GALE, UDP-glucose 4-epimerase in Gallus gallus [F1NWD1]

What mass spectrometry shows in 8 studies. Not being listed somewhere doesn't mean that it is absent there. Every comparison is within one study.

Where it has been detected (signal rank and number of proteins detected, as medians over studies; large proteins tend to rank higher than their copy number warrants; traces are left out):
- midbrain — rank 1300 of 5800 (1 study)
- DT40 cells — rank 1100 of 4100 (1 study)
- embryonic fibroblasts — rank 990 of 2300 (1 study)
- brain — rank 1700 of 6300 (1 study)
- chondrogenic micromass culture — rank 2100 of 5900 (1 study)
- liver — rank 2700 of 5300 (1 study)
- bursa of Fabricius (Gallus gallus with Reticuloendotheliosis virus) — rank 3600 of 5600 (1 study)

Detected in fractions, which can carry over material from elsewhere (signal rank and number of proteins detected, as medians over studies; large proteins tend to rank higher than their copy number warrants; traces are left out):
- DT40 cells, chromatin — rank 1000 of 4200 (1 study)

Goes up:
- chondrogenic micromass cultures from chicken embryonic limb bud chondroprogenitor cells | day 15 vs day 1 of chondrogenic culture | 3.1-fold (n=3)
- chondrogenic micromass cultures from chicken embryonic limb bud chondroprogenitor cells | day 6 vs day 1 of chondrogenic culture | 1.8-fold (n=3)

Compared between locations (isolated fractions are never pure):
- Gallus gallus embryo cells | migrasomes (collagen) vs cell body | 1.6-fold lower (n=3)
- Gallus gallus embryo cells | migrasomes (trypsin) vs cell body | 1.7-fold lower (n=2)